== Ggct (Uncharacterized protein), Cavia porcellus ==

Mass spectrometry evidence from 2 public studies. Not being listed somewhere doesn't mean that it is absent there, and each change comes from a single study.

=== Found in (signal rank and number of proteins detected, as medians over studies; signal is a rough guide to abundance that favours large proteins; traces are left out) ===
- retina	no. 2900 of 6600 (1 study)
- choroid	no. 3400 of 6700 (1 study)
- sclera	no. 3400 of 6100 (1 study)

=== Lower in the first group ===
- left ventricle free wall of guinea pig hearts; aortic constriction plus isoproterenol heart failure vs sham control: 1.3× (n=4)

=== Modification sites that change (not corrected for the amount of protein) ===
- S173 phosphorylation (XP_003468004.1): left ventricle free wall of guinea pig hearts; aortic constriction plus isoproterenol heart failure vs sham control: 1.4× higher (n=4)